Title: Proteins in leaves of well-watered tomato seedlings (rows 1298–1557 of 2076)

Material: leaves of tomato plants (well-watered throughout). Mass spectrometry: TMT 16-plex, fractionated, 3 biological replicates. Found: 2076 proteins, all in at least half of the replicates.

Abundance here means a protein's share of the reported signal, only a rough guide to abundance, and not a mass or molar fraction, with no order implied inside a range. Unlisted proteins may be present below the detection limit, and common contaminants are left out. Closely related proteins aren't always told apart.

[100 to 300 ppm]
Id	Protein
16DOX	Steroid 16alpha-hydroxylase
A0A3Q7E847	1,3-beta-glucan synthase component FKS1-like domain-containing protein
A0A3Q7E8V9	RNase H type-1 domain-containing protein
A0A3Q7EIG8	GPI inositol-deacylase
A0A3Q7ENB7	3-hydroxyisobutyrate dehydrogenase-like 1, mitochondrial
A0A3Q7EQ44	Protein kinase domain-containing protein
A0A3Q7ERM4	Malonyl-CoA:ACP transacylase (MAT) domain-containing protein
A0A3Q7ESI6	Phospho-2-dehydro-3-deoxyheptonate aldolase
A0A3Q7ESW9	Semialdehyde dehydrogenase NAD-binding domain-containing protein
A0A3Q7EUR6	Protein kinase domain-containing protein
A0A3Q7EXW0	RRM domain-containing protein
A0A3Q7EZW3	Thioredoxin domain-containing protein
A0A3Q7F226	CobW/HypB/UreG nucleotide-binding domain-containing protein
A0A3Q7F3D3	AAA-type ATPase N-terminal domain-containing protein
A0A3Q7F5Y3	Aspartic proteinase
A0A3Q7F9G4	Eukaryotic translation initiation factor 3 subunit C
A0A3Q7F9W6	CRM domain-containing protein
A0A3Q7FC57	Threonylcarbamoyl-AMP synthase
A0A3Q7FCH4	Fibronectin type III-like domain-containing protein
A0A3Q7FEB0	Thylakoid lumenal 17.9 kDa protein, chloroplastic
A0A3Q7FFW4	alpha-L-fucosidase
A0A3Q7FJL9	4-hydroxy-tetrahydrodipicolinate synthase
A0A3Q7FN31	50S ribosomal protein L20
A0A3Q7FQU3	Clp R domain-containing protein
A0A3Q7FRV5	proline--tRNA ligase
A0A3Q7FUQ1	O-fucosyltransferase family protein
A0A3Q7FUV3	UBP-type domain-containing protein
A0A3Q7FWL3	Imidazole acetol-phosphate transaminase
A0A3Q7FXD9	Uncharacterized protein
A0A3Q7G0C5	ER membrane protein complex subunit 10
A0A3Q7G3B0	Aminoacyl-transfer RNA synthetases class-II family profile domain-containing protein
A0A3Q7G6Q2	Protein TIC 22, chloroplastic
A0A3Q7G8L2	serine--tRNA ligase
A0A3Q7G8S3	RNA helicase
A0A3Q7GG46	DUF538 domain-containing protein
A0A3Q7GI15	CTLH domain-containing protein
A0A3Q7GI30	SnoaL-like domain-containing protein
A0A3Q7GL30	phosphoglucomutase (alpha-D-glucose-1,6-bisphosphate-dependent)
A0A3Q7GL82	Protein FLX-like 3
A0A3Q7GLC8	ATP synthase F1 complex delta/epsilon subunit N-terminal domain-containing protein
A0A3Q7GNB5	ABC transporter domain-containing protein
A0A3Q7GNS1	Translocase of chloroplast
A0A3Q7GX85	Plant heme peroxidase family profile domain-containing protein
A0A3Q7GZK4	Cyanobacterial aminoacyl-tRNA synthetase CAAD domain-containing protein
A0A3Q7H3G4	Transmembrane 9 superfamily member
A0A3Q7H4V8	RIN4 pathogenic type III effector avirulence factor Avr cleavage site domain-containing protein
A0A3Q7H7Q7	DNA-directed RNA polymerase
A0A3Q7HD15	Glucose-6-phosphate 1-dehydrogenase
A0A3Q7HDG3	Endoglucanase
A0A3Q7HDZ4	peroxidase
A0A3Q7HE49	Peptide-methionine (R)-S-oxide reductase
A0A3Q7HGQ5	glutathione transferase
A0A3Q7HH22	Thioredoxin domain-containing protein
A0A3Q7HI48	3(2),5-bisphosphate nucleotidase
A0A3Q7HIL2	Plastid-dividing ring protein
A0A3Q7HKF5	Cytochrome b5 heme-binding domain-containing protein
A0A3Q7HKT7	OEC 23 kDa subunit
A0A3Q7HPB5	Bifunctional inhibitor/plant lipid transfer protein/seed storage helical domain-containing protein
A0A3Q7HSH2	Longin domain-containing protein
A0A3Q7HTB5	Uncharacterized protein
A0A3Q7HTJ6	4-coumarate--CoA ligase
A0A3Q7HVH2	Uncharacterized protein
A0A3Q7HVQ8	Rab-GAP TBC domain-containing protein
A0A3Q7HWL8	Adenosine kinase
A0A3Q7HWQ1	Long-chain-fatty-acid--CoA ligase
A0A3Q7I5P6	Ubiquinol-cytochrome C reductase hinge domain-containing protein
A0A3Q7I5T5	UDP-glucuronate decarboxylase
A0A3Q7I7B3	Malate dehydrogenase
A0A3Q7I9C7	Major facilitator superfamily (MFS) profile domain-containing protein
A0A3Q7I9J3	Protein THYLAKOID FORMATION1, chloroplastic
A0A3Q7IA95	Uncharacterized protein
A0A3Q7IGH7	RRM domain-containing protein
A0A3Q7IPT1	SPX domain-containing protein
A0A3Q7IRT3	MO25-like protein At5g47540
A0A3Q7IX50	Citrate transporter-like domain-containing protein
A0A3Q7J1E9	AIG1-type G domain-containing protein
A0A3Q7J1V8	Arogenate dehydratase
A0A3Q7J2K6	Phospholipase/carboxylesterase/thioesterase domain-containing protein
A0A3Q7J3L2	G-patch domain-containing protein
A0A3Q7J4P7	50S ribosomal protein L13, chloroplastic
A0A3Q7J5F6	RRM domain-containing protein
A0A3Q7J601	Uncharacterized protein
A0A3Q7JA83	DEAD-box ATP-dependent RNA helicase 20
A0A3Q7JBM6	Protein kinase domain-containing protein
A0A3Q7JCL6	Protein PAM68, chloroplastic
A0A3Q7JE79	Phosphoinositide phospholipase C
A0A3Q7JHE7	Plastid lipid-associated protein/fibrillin conserved domain-containing protein
A0A3Q7JM78	RCK N-terminal domain-containing protein
A0A3Q7JSW9	Subtilisin-like protease
ABC1K1	Protein kinase domain-containing protein
ACI29	60S ribosomal protein L10
ACO1/ACO4	1-aminocyclopropane-1-carboxylate oxidase 1
aoc	allene-oxide cyclase
CHI17	Acidic 27 kDa endochitinase
chMDH	Malate dehydrogenase
CYP97C11	Carotene epsilon-monooxygenase, chloroplastic
EXLA1	Expansin-like protein
G8Z292	Serine/threonine-protein phosphatase
GPAT	Glycerol-3-phosphate acyltransferase, chloroplastic
gts1	Glutamine synthetase
ISPE	4-diphosphocytidyl-2-C-methyl-D-erythritol kinase, chloroplastic/chromoplastic
K4C6I9	Mitochondrial ATP synthase 6 kDa subunit
LOC100191113	D-cysteine desulfhydrase
LOC101244074	Uncharacterized protein
LOC101244119	Dienelactone hydrolase domain-containing protein
LOC101244708	Uncharacterized protein
LOC101244777	threonine synthase
LOC101244902	40S ribosomal protein S15
LOC101244943	RRM domain-containing protein
LOC101245219	DUF3598 domain-containing protein
LOC101245653	Histone-arginine methyltransferase 1.3
LOC101245773	Metaxin
LOC101245781	Bet v I/Major latex protein domain-containing protein
LOC101245945	Alpha-galactosidase
LOC101246130	Ketoreductase domain-containing protein
LOC101246302	23 kDa subunit of oxygen evolving system of photosystem II
LOC101246377	Small nuclear ribonucleoprotein Sm D2
LOC101246417	phosphoribosylformylglycinamidine cyclo-ligase
LOC101246428	T-complex protein 1 subunit gamma
LOC101246758	Uncharacterized protein
LOC101246777	Methionine aminopeptidase
LOC101247022	RNA-binding protein Luc7-like 2
LOC101247376	Methyltransferase
LOC101247492	Nodulin-like domain-containing protein
LOC101247586	Charged multivesicular body protein 2a
LOC101248061	Cytochrome c domain-containing protein
LOC101248511	Enoyl-[acyl-carrier-protein] reductase (NADH)
LOC101248760	U2A/phosphoprotein 32 family A C-terminal domain-containing protein
LOC101248896	Glutathione peroxidase
LOC101248918	7-hydroxymethyl chlorophyll a reductase, chloroplastic
LOC101249052	Tr-type G domain-containing protein
LOC101250189	Endoplasmic reticulum transmembrane protein
LOC101250368	protein-serine/threonine phosphatase
LOC101250510	40S ribosomal protein S8
LOC101250918	valine--tRNA ligase
LOC101251147	Plastid lipid-associated protein/fibrillin conserved domain-containing protein
LOC101251155	Embryo defective 2737
LOC101251771	RRM domain-containing protein
LOC101251777	T-complex protein 1 subunit epsilon
LOC101251832	Thylakoid membrane protein TERC, chloroplastic
LOC101252256	Uncharacterized protein
LOC101252316	Isochorismatase-like domain-containing protein
LOC101252350	Eukaryotic translation initiation factor 3 subunit D
LOC101252374	Protein kinase domain-containing protein
LOC101252515	Uncharacterized protein
LOC101252919	Phosphatidic acid phosphatase type 2/haloperoxidase domain-containing protein
LOC101252970	39S ribosomal protein L47, mitochondrial
LOC101253137	fructose-bisphosphatase
LOC101253174	Complex 1 LYR protein domain-containing protein
LOC101253394	Transmembrane 9 superfamily member
LOC101253448	Cationic amino acid transporter C-terminal domain-containing protein
LOC101253462	ABC1 atypical kinase-like domain-containing protein
LOC101253983	TMPIT-like protein
LOC101254562	NADP-dependent oxidoreductase domain-containing protein
LOC101254967	Methyltransferase
LOC101255215	PDZ domain-containing protein
LOC101255248	CCG-binding protein 1
LOC101255377	Sucrose synthase
LOC101255652	Probable proteinase inhibitor
LOC101255848	Isocitrate dehydrogenase
LOC101256011	Pre-mRNA-processing protein 40A-like
LOC101256028	uracil phosphoribosyltransferase
LOC101256548	dynamin GTPase
LOC101256571	VHS domain-containing protein
LOC101256641	Succinate dehydrogenase [ubiquinone] flavoprotein subunit, mitochondrial
LOC101257236	Cation-transporting P-type ATPase N-terminal domain-containing protein
LOC101257324	Dipeptidylpeptidase IV N-terminal domain-containing protein
LOC101257372	Transmembrane protein
LOC101257502	Importin subunit alpha
LOC101257731	SCP domain-containing protein
LOC101257879	3-hydroxybutyryl-CoA dehydrogenase
LOC101257906	Pectin acetylesterase
LOC101258058	Uncharacterized protein
LOC101258330	Complex III subunit 9
LOC101258934	NAD(P)H-hydrate epimerase
LOC101258944	V-type proton ATPase subunit G
LOC101258952	30S ribosomal protein 3, chloroplastic
LOC101259093	Uncharacterized protein
LOC101259218	MBD domain-containing protein
LOC101259750	26S proteasome non-ATPase regulatory subunit 1 homolog
LOC101259798	FACT complex subunit SSRP1
LOC101259890	Thioredoxin domain-containing protein
LOC101259924	dolichyl-diphosphooligosaccharide--protein glycotransferase
LOC101260288	O-methyltransferase domain-containing protein
LOC101260331	S-formylglutathione hydrolase
LOC101260578	Uroporphyrinogen decarboxylase
LOC101260588	C2 domain-containing protein
LOC101260592	Carboxypeptidase
LOC101260611	Sec-independent protein translocase protein TATB, chloroplastic
LOC101260692	leucine--tRNA ligase
LOC101260819	W2 domain-containing protein
LOC101261051	Guanosine nucleotide diphosphate dissociation inhibitor
LOC101261142	Glutathione S-transferase T1
LOC101261241	glycerophosphodiester phosphodiesterase
LOC101261442	Non-green plastid inner envelope membrane protein
LOC101261490	Fibrillarin
LOC101261728	Uncharacterized protein
LOC101261857	Uncharacterized protein
LOC101262117	Uncharacterized protein
LOC101262218	Rhodanese domain-containing protein
LOC101262304	Calreticulin
LOC101262410	Carboxypeptidase
LOC101262544	ER membrane protein complex subunit 7 beta-sandwich domain-containing protein
LOC101262682	procollagen-proline 4-dioxygenase
LOC101262726	PX domain-containing protein
LOC101262735	t-SNARE coiled-coil homology domain-containing protein
LOC101262798	Bifunctional inhibitor/plant lipid transfer protein/seed storage helical domain-containing protein
LOC101262945	Phosphatidic acid phosphatase type 2/haloperoxidase domain-containing protein
LOC101263757	Nop domain-containing protein
LOC101263852	Ras-related protein RABA2a
LOC101264273	fructose-bisphosphatase
LOC101264429	DAG protein, chloroplastic
LOC101265149	Thioredoxin domain-containing protein
LOC101265205	MI domain-containing protein
LOC101265664	glucose-6-phosphate 1-epimerase
LOC101265944	Prefoldin subunit 6
LOC101266125	K Homology domain-containing protein
LOC101266139	O-fucosyltransferase family protein
LOC101266277	Obg-like ATPase 1
LOC101266321	Vesicle transport v-SNARE N-terminal domain-containing protein
LOC101266461	3-hydroxyacyl-[acyl-carrier-protein] dehydratase
LOC101266641	Remorin
LOC101266645	Protein CASP
LOC101266668	Pectinesterase
LOC101266871	60S ribosomal protein L3
LOC101267060	T-complex protein 1 subunit alpha
LOC101267153	Uncharacterized protein
LOC101267190	Gibberellin-regulated protein 9
LOC101267617	AAA+ ATPase domain-containing protein
LOC101267644	MPBQ/MBSQ family SAM-binding methyltransferase profile domain-containing protein
LOC101267829	NAD(P)-binding domain-containing protein
LOC101268200	J domain-containing protein
LOC101268227	Light-regulated protein
LOC101268280	Uncharacterized protein
LOC101268358	HotDog ACOT-type domain-containing protein
LOC101268548	Enoyl reductase (ER) domain-containing protein
LOC101268581	Tudor domain-containing protein
LOC101268785	Dihydroorotate dehydrogenase (quinone), mitochondrial
LOC101268815	LSM domain-containing protein
LOC101268824	Cyanobacterial aminoacyl-tRNA synthetase CAAD domain-containing protein
LOC101268851	Protein kinase domain-containing protein
LOC104645427	Beta-galactosidase
LOC543718	5-formyltetrahydrofolate cyclo-ligase
LOC543751	N-acyl-aliphatic-L-amino acid amidohydrolase
LOC543809	inositol-3-phosphate synthase
mek1	MAP kinase kinase
ndhI	NAD(P)H-quinone oxidoreductase subunit I, chloroplastic
OPR3	12-oxophytodienoate reductase 3
P32518	Deoxyuridine 5'-triphosphate nucleotidohydrolase
PFP-BETA	Pyrophosphate--fructose 6-phosphate 1-phosphotransferase subunit beta
PRO1	Profilin-2
PRO2	Delta-1-pyrroline-5-carboxylate synthase
PYD1A	Putative dehydrogenase
Q9ZR41	Glutaredoxin
qpt	nicotinate-nucleotide diphosphorylase (carboxylating)
rps12-A	Small ribosomal subunit protein uS12cz/uS12cy
teg1A	Beta-galactosidase
TFT10	14-3-3 protein 10
TFT9	14-3-3 protein 9
UGT75C1	UDP-glycosyltransferase 75C1